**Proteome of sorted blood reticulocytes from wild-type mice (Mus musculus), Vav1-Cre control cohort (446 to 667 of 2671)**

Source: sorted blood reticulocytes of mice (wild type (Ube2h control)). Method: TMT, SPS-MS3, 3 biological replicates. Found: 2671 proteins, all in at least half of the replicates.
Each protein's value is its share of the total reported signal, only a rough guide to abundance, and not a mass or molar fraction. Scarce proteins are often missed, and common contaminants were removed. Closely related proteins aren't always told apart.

rank,gene_name,accession,name,abundance (%)
446,Prkaca,P05132,cAMP-dependent protein kinase catalytic subunit alpha,0.061
447,Ercc6l,Q8BHK9,DNA excision repair protein ERCC-6-like,0.06
448,Phgdh,Q61753,D-3-phosphoglycerate dehydrogenase,0.06
449,Gclc,P97494,Glutamate--cysteine ligase catalytic subunit,0.06
450,Ampd3,A0A1L1SRX2,AMP deaminase,0.06
451,Eea1,Q8BL66,Early endosome antigen 1,0.06
452,Ak2,Q9WTP6,"Adenylate kinase 2, mitochondrial",0.06
453,Pdia4,A0A0R4J0Z1,Protein disulfide-isomerase A4,0.06
454,Psma6,Q9QUM9,Proteasome subunit alpha type-6,0.06
455,Cluh,A0A0R4J140,Clustered mitochondria protein homolog,0.06
456,Ncapg,E9PWG6,"Non-SMC condensin I complex, subunit G",0.06
457,Exoc2,Q9D4H1,Exocyst complex component 2,0.059
458,Eps15l1,Q60902,Epidermal growth factor receptor substrate 15-like 1,0.059
459,Nap1l4,B7ZNL2,Nap1l4 protein,0.059
460,Pip4k2c,Q91XU3,Phosphatidylinositol 5-phosphate 4-kinase type-2 gamma,0.059
461,Oas3,Q8VI93,2'-5'-oligoadenylate synthase 3,0.058
462,Clta,Q6PFA2,Clathrin light chain,0.058
463,Fh,P97807,"Fumarate hydratase, mitochondrial",0.058
464,Snx1,Q6NZD2,Sorting nexin-1,0.058
465,Atp5f1c,Q91VR2,"ATP synthase F(1) complex subunit gamma, mitochondrial",0.058
466,Slc25a4,P48962,ADP/ATP translocase 1,0.058
467,Akap13,A0A140LJJ5,A-kinase anchor protein 13,0.058
468,Rab10,P61027,Ras-related protein Rab-10,0.058
469,Eif3h,Q91WK2,Eukaryotic translation initiation factor 3 subunit H,0.058
470,Pnpo,Q91XF0,Pyridoxine-5'-phosphate oxidase,0.058
471,Cacybp,Q9CXW3,Calcyclin-binding protein,0.058
472,Ap2a2,P17427,AP-2 complex subunit alpha-2,0.058
473,Vdac3,Q60931,Non-selective voltage-gated ion channel VDAC3,0.058
474,Gdi1,P50396,Rab GDP dissociation inhibitor alpha,0.058
475,Gabarapl2,P60521,Gamma-aminobutyric acid receptor-associated protein-like 2,0.057
476,Edc4,G5E896,Enhancer of mRNA-decapping protein 4,0.057
477,Phb1,P67778,Prohibitin 1,0.057
478,Psmb5,O55234,Proteasome subunit beta type-5,0.057
479,Map2k3,O09110,Dual specificity mitogen-activated protein kinase kinase 3,0.057
480,Grb2,Q60631,Growth factor receptor-bound protein 2,0.057
481,Tomm70,Q9CZW5,Mitochondrial import receptor subunit TOM70,0.057
482,Gnai2,P08752,Guanine nucleotide-binding protein G(i) subunit alpha-2,0.057
483,Osbp,Q3B7Z2,Oxysterol-binding protein 1,0.057
484,Sbds,P70122,Ribosome maturation protein SBDS,0.056
485,Anxa7,A0A2C9F2D2,Annexin,0.056
486,Rpl14,Q9CR57,Large ribosomal subunit protein eL14,0.056
487,Atp6v1b2,P62814,"V-type proton ATPase subunit B, brain isoform",0.056
488,Cyc1,Q9D0M3,"Cytochrome c1, heme protein, mitochondrial",0.056
489,Gak,A0A0R4J0F6,Cyclin-G-associated kinase,0.056
490,Ndufa10,Q99LC3,"NADH dehydrogenase [ubiquinone] 1 alpha subcomplex subunit 10, mitochondrial",0.056
491,G3bp1,P97855,Ras GTPase-activating protein-binding protein 1,0.056
492,Pafah1b1,P63005,Platelet-activating factor acetylhydrolase IB subunit beta,0.056
493,Rab3il1,D3YZ86,Guanine nucleotide exchange factor for Rab-3A,0.056
494,Slc3a2,P10852,Amino acid transporter heavy chain SLC3A2,0.056
495,Blvra,Q9CY64,Biliverdin reductase A,0.056
496,Trap1,Q9CQN1,"Heat shock protein 75 kDa, mitochondrial",0.056
497,Nans,Q99J77,N-acetylneuraminate-9-phosphate synthase,0.056
498,Naprt,Q8CC86,Nicotinate phosphoribosyltransferase,0.055
499,Lonp1,Q8CGK3,"Lon protease homolog, mitochondrial",0.055
500,Syncrip,Q7TMK9,Heterogeneous nuclear ribonucleoprotein Q,0.055
501,Armc6,Q8BNU0,Armadillo repeat-containing protein 6,0.055
502,Otub1,Q7TQI3,Ubiquitin thioesterase OTUB1,0.055
503,Akr1b1,P45376,Aldo-keto reductase family 1 member B1,0.055
504,Sord,Q64442,Sorbitol dehydrogenase,0.055
505,Skic2,Q6NZR5,Superkiller complex protein 2,0.055
506,Ppat,Q8CIH9,Amidophosphoribosyltransferase,0.054
507,Rpl15,Q9CZM2,Large ribosomal subunit protein eL15,0.054
508,Prmt5,A0A0R4J049,Protein arginine N-methyltransferase 5,0.054
509,Casp3,P70677,Caspase-3,0.054
510,Arhgap1,A2AH25,Rho GTPase-activating protein 1,0.054
511,Pitpna,P53810,Phosphatidylinositol transfer protein alpha isoform,0.054
512,Rpl35a,O55142,Large ribosomal subunit protein eL33,0.054
513,St13,Q99L47,Hsc70-interacting protein,0.054
514,Bcl2l1,Q64373,Bcl-2-like protein 1,0.053
515,Tpm3-rs7,D3Z2H9,"Tropomyosin 3, related sequence 7",0.053
516,Rfesd,Q8K2P6,Rieske domain-containing protein,0.053
517,Acadl,A0A0R4J083,"Long-chain specific acyl-CoA dehydrogenase, mitochondrial",0.053
518,Zc3hav1,D3Z5I1,Zinc finger CCCH-type antiviral protein 1,0.053
519,Psmd11,Q8BG32,26S proteasome non-ATPase regulatory subunit 11,0.053
520,Ppib,P24369,Peptidyl-prolyl cis-trans isomerase B,0.053
521,Acp1,Q9D358,Low molecular weight phosphotyrosine protein phosphatase,0.053
522,Lrrc47,E9PV22,Leucine-rich repeat-containing protein 47,0.053
523,Hectd1,F8WIE5,HECT-type E3 ubiquitin transferase,0.053
524,Myo9b,Q9QY06,Unconventional myosin-IXb,0.053
525,Eif4g3,A0A0N4SVL0,Eukaryotic translation initiation factor 4 gamma 3,0.053
526,Chmp4b,Q9D8B3,Charged multivesicular body protein 4b,0.053
527,Pfdn6,Q03958,Prefoldin subunit 6,0.052
528,Eef1e1,Q9D1M4,Eukaryotic translation elongation factor 1 epsilon-1,0.052
529,Rps6,P62754,Small ribosomal subunit protein eS6,0.052
530,Txnrd2,A0A0M3HEQ0,Thioredoxin-disulfide reductase,0.052
531,Aifm1,Q9Z0X1,"Apoptosis-inducing factor 1, mitochondrial",0.052
532,Tardbp,Q921F2,TAR DNA-binding protein 43,0.052
533,Plaat3,Q8R3U1,Phospholipase A and acyltransferase 3,0.052
534,Ywhaq,P68254,14-3-3 protein theta,0.052
535,Atp6v0a1,Q9Z1G4,V-type proton ATPase 116 kDa subunit a 1,0.052
536,Rnpep,Q8VCT3,Aminopeptidase B,0.052
537,Ybx3,Q9JKB3,Y-box-binding protein 3,0.052
538,Rock1,P70335,Rho-associated protein kinase 1,0.052
539,Sugt1,Q9CX34,Protein SGT1 homolog,0.052
540,Psme1,P97371,Proteasome activator complex subunit 1,0.052
541,Ppa1,Q9D819,Inorganic pyrophosphatase,0.051
542,Upf2,A2AT37,Regulator of nonsense transcripts 2,0.051
543,Chordc1,Q9D1P4,Cysteine and histidine-rich domain-containing protein 1,0.051
544,Rps21,Q9CQR2,Small ribosomal subunit protein eS21,0.051
545,Gemin5,E9PUU4,Gem-associated protein 5,0.051
546,Pebp1,P70296,Phosphatidylethanolamine-binding protein 1,0.051
547,Kif15,Q6P9L6,Kinesin-like protein KIF15,0.051
548,Xrn1,F8VQ87,5'-3' exoribonuclease 1,0.051
549,Picalm,Q7M6Y3,Phosphatidylinositol-binding clathrin assembly protein,0.051
550,Inpp5d,Q9ES52,"Phosphatidylinositol 3,4,5-trisphosphate 5-phosphatase 1",0.051
551,Ank2,S4R2F3,Ankyrin-2,0.051
552,Cfl2,P45591,Cofilin-2,0.051
553,Cyb5r3,Q9DCN2,NADH-cytochrome b5 reductase 3,0.051
554,Cmpk1,A0A0R4J093,UMP-CMP kinase,0.05
555,Kntc1,Q8C3Y4,Kinetochore-associated protein 1,0.05
556,Dhrs4,Q99LB2,Dehydrogenase/reductase SDR family member 4,0.05
557,Rab5c,P35278,Ras-related protein Rab-5C,0.05
558,Fth1,P09528,Ferritin heavy chain,0.05
559,Slc25a3,G5E902,"Phosphate carrier protein, mitochondrial",0.05
560,Ywhab,Q9CQV8,14-3-3 protein beta/alpha,0.05
561,Bag6,Q9Z1R2,Large proline-rich protein BAG6,0.05
562,Asap1,E9QN63,"Arf-GAP with SH3 domain, ANK repeat and PH domain-containing protein 1",0.05
563,Psma3,O70435,Proteasome subunit alpha type-3,0.05
564,Aco1,P28271,Cytoplasmic aconitate hydratase,0.05
565,Etfb,Q9DCW4,Electron transfer flavoprotein subunit beta,0.05
566,Stmn2,P55821,Stathmin-2,0.05
567,Acaa2,Q8BWT1,"3-ketoacyl-CoA thiolase, mitochondrial",0.05
568,Ybx1,P62960,Y-box-binding protein 1,0.05
569,Prkag1,O54950,5'-AMP-activated protein kinase subunit gamma-1,0.049
570,Hprt1,P00493,Hypoxanthine-guanine phosphoribosyltransferase,0.049
571,Atpif1,E9PV44,ATP synthase F1 subunit epsilon,0.049
572,Ap3d1,O54774,AP-3 complex subunit delta-1,0.049
573,Hadhb,Q99JY0,"Trifunctional enzyme subunit beta, mitochondrial",0.049
574,Grpel1,Q99LP6,"GrpE protein homolog 1, mitochondrial",0.049
575,Psmd8,Q9CX56,26S proteasome non-ATPase regulatory subunit 8,0.049
576,Coro1b,Q9WUM3,Coronin-1B,0.049
577,Rps20,P60867,Small ribosomal subunit protein uS10,0.049
578,Aldh2,P47738,"Aldehyde dehydrogenase, mitochondrial",0.049
579,Rpl19,P84099,Large ribosomal subunit protein eL19,0.049
580,Copb1,Q9JIF7,Coatomer subunit beta,0.049
581,Psme3,P61290,Proteasome activator complex subunit 3,0.049
582,Acadvl,P50544,"Very long-chain specific acyl-CoA dehydrogenase, mitochondrial",0.049
583,Dnajc13,D4AFX7,DnaJ heat shock protein family (Hsp40) member C13,0.048
584,Ccndbp1,Q3TVC7,Cyclin-D1-binding protein 1,0.048
585,Impdh2,P24547,Inosine-5'-monophosphate dehydrogenase 2,0.048
586,Stk24,Q99KH8,Serine/threonine-protein kinase 24,0.048
587,Adam10,O35598,Disintegrin and metalloproteinase domain-containing protein 10,0.048
588,Afg3l2,Q8JZQ2,Mitochondrial inner membrane m-AAA protease component AFG3L2,0.048
589,Sucla2,Q9Z2I9,"Succinate--CoA ligase [ADP-forming] subunit beta, mitochondrial",0.048
590,Ppp2r1a,Q76MZ3,Serine/threonine-protein phosphatase 2A 65 kDa regulatory subunit A alpha isoform,0.048
591,Rpl9,P51410,Large ribosomal subunit protein uL6,0.047
592,Tbcd,Q8BYA0,Tubulin-specific chaperone D,0.047
593,Wdr26,A0A494BB75,WD repeat-containing protein 26,0.047
594,Akr1a1,Q9JII6,Aldo-keto reductase family 1 member A1,0.047
595,Rbbp7,Q60973,Histone-binding protein RBBP7,0.047
596,Rpl23,P62830,Large ribosomal subunit protein uL14,0.047
597,Fcho2,Q3UQN2,F-BAR domain only protein 2,0.047
598,Dnajc11,Q5U458,DnaJ homolog subfamily C member 11,0.047
599,Csk,P41241,Tyrosine-protein kinase CSK,0.047
600,Vps35,Q9EQH3,Vacuolar protein sorting-associated protein 35,0.046
601,Dnajc2,P54103,DnaJ homolog subfamily C member 2,0.046
602,Napa,Q9DB05,Alpha-soluble NSF attachment protein,0.046
603,Gpx4,O70325,Phospholipid hydroperoxide glutathione peroxidase GPX4,0.046
604,Acss1,Q99NB1,"Acetyl-coenzyme A synthetase 2-like, mitochondrial",0.046
605,Naa50,Q6PGB6,N-alpha-acetyltransferase 50,0.046
606,Rock2,A0A1Y7VMN0,Rho-associated protein kinase 2,0.046
607,Nudc,O35685,Nuclear migration protein nudC,0.046
608,Pfkl,P12382,"ATP-dependent 6-phosphofructokinase, liver type",0.046
609,Ptbp1,P17225,Polypyrimidine tract-binding protein 1,0.046
610,Psmd5,Q8BJY1,26S proteasome non-ATPase regulatory subunit 5,0.046
611,Prrc2a,Q7TSC1,Protein PRRC2A,0.046
612,Septin2,P42208,Septin-2,0.046
613,Fnta,Q61239,Protein farnesyltransferase/geranylgeranyltransferase type-1 subunit alpha,0.046
614,Ctsd,P18242,Cathepsin D,0.046
615,Rpl18,P35980,Large ribosomal subunit protein eL18,0.046
616,Ptges3,Q9R0Q7,Prostaglandin E synthase 3,0.046
617,Elob,P62869,Elongin-B,0.046
618,Riok3,Q9DBU3,Serine/threonine-protein kinase RIO3,0.046
619,Dcun1d1,Q9QZ73,DCN1-like protein 1,0.045
620,Ufd1,P70362,Ubiquitin recognition factor in ER-associated degradation protein 1,0.045
621,Tax1bp1,Q3UKC1,Tax1-binding protein 1 homolog,0.045
622,Arih1,Q9Z1K5,E3 ubiquitin-protein ligase ARIH1,0.045
623,Nt5c,Q9JM14,"5'(3')-deoxyribonucleotidase, cytosolic type",0.045
624,Iqsec1,E9PUA3,IQ motif and SEC7 domain-containing protein 1,0.045
625,Ipo4,Q8VI75,Importin-4,0.045
626,RTRAF,Q9CQE8,"RNA transcription, translation and transport factor protein",0.045
627,Cops4,O88544,COP9 signalosome complex subunit 4,0.045
628,Ube3a,O08759,Ubiquitin-protein ligase E3A,0.045
629,Napg,D3Z4B2,Gamma-soluble NSF attachment protein,0.045
630,Atp2b4,Q6Q477,Plasma membrane calcium-transporting ATPase 4,0.045
631,Cox5b-ps,Q9D881,Cytochrome c oxidase polypeptide Vb,0.045
632,Uqcrb,Q9D855,Cytochrome b-c1 complex subunit 7,0.044
633,Arf5,P84084,ADP-ribosylation factor 5,0.044
634,Snx5,Q9D8U8,Sorting nexin-5,0.044
635,Kif2a,E0CZ72,Kinesin-like protein,0.044
636,Wdr91,Q7TMQ7,WD repeat-containing protein 91,0.044
637,Sdhb,Q9CQA3,"Succinate dehydrogenase [ubiquinone] iron-sulfur subunit, mitochondrial",0.044
638,Aldh18a1,Q9Z110,Delta-1-pyrroline-5-carboxylate synthase,0.044
639,Lrrc40,A0A0R4J0W6,Leucine-rich repeat-containing protein 40,0.043
640,Wars1,P32921,"Tryptophan--tRNA ligase, cytoplasmic",0.043
641,Rab1a,P62821,Ras-related protein Rab-1A,0.043
642,Sdha,Q8K2B3,"Succinate dehydrogenase [ubiquinone] flavoprotein subunit, mitochondrial",0.043
643,Fbxo9,Q8BK06,F-box only protein 9,0.043
644,Ptpn11,P35235,Tyrosine-protein phosphatase non-receptor type 11,0.043
645,Ruvbl1,P60122,RuvB-like 1,0.043
646,Hnrnpab,Q99020,Heterogeneous nuclear ribonucleoprotein A/B,0.043
647,Eif2b4,D3Z780,Translation initiation factor eIF-2B subunit delta,0.043
648,Arcn1,Q5XJY5,Coatomer subunit delta,0.043
649,Atp8a1,A0A0M3HEP7,Phospholipid-transporting ATPase,0.042
650,Itsn2,B2RR82,Intersectin-2,0.042
651,Gstt1,Q64471,Glutathione S-transferase theta-1,0.042
652,Apbb1ip,Q8R5A3,Amyloid beta A4 precursor protein-binding family B member 1-interacting protein,0.042
653,Psmd9,Q9CR00,26S proteasome non-ATPase regulatory subunit 9,0.042
654,Cul5,G3X914,Cullin-5,0.042
655,Ndufs2,Q91WD5,"NADH dehydrogenase [ubiquinone] iron-sulfur protein 2, mitochondrial",0.042
656,Ap3b1,Q9Z1T1,AP-3 complex subunit beta-1,0.042
657,Lancl2,Q9JJK2,LanC-like protein 2,0.042
658,Aqp1,Q02013,Aquaporin-1,0.042
659,Focad,A2AKG8,Focadhesin,0.042
660,Cnbp,P53996,CCHC-type zinc finger nucleic acid binding protein,0.042
661,Atp5pd,Q9DCX2,"ATP synthase peripheral stalk subunit d, mitochondrial",0.042
662,Rpl27a,P14115,Large ribosomal subunit protein uL15,0.042
663,Pdhb,Q9D051,"Pyruvate dehydrogenase E1 component subunit beta, mitochondrial",0.042
664,Eif3g,Q9Z1D1,Eukaryotic translation initiation factor 3 subunit G,0.042
665,Tut7,Q5BLK4,Terminal uridylyltransferase 7,0.041
666,Eif2b2,Q99LD9,Translation initiation factor eIF2B subunit beta,0.041
667,Isg20,Q9JL16,Interferon-stimulated gene 20 kDa protein,0.041